# Caenorhabditis elegans ATP-dependent RNA helicase (ddx-10)

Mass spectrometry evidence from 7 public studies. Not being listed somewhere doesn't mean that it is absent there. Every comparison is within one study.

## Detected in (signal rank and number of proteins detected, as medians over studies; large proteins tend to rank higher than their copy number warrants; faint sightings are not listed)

gonad: rank 860 of 2500 (1 study)
whole animal: rank 2300 of 5000 (3 studies, 1800 to 2400)
whole organism: rank 2700 of 5100 (3 studies, 1300 to 3100)

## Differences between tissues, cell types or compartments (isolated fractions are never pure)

gonad vs intestine, single-worm tissue — Caenorhabditis elegans — 9.4-fold higher (n=6)
gonad vs intestine, tissue pooled from five worms — Caenorhabditis elegans — 6.7-fold higher (n=4)